## ZMO1903 Hydroxymethylbilane synthase in Zymomonas mobilis

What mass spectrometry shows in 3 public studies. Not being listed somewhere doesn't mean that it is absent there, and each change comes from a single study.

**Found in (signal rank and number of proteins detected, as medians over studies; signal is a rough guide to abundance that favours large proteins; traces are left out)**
  cultured cells | rank 1100 of 1600 (3 studies, 960 to 1200)

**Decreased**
  cellobiose-adapted growth vs glucose growth — extracellular fraction (culture supernatant) of Zymomonas mobilis ZM4 expressing Caulobacter crescentus glycosyl hydrolase GH3 — 1.6× (n=3)
  sucrose-adapted growth vs glucose growth — extracellular fraction (culture supernatant) of Zymomonas mobilis ZM4 expressing Caulobacter crescentus glycosyl hydrolase GH3 — 1.8× (n=3)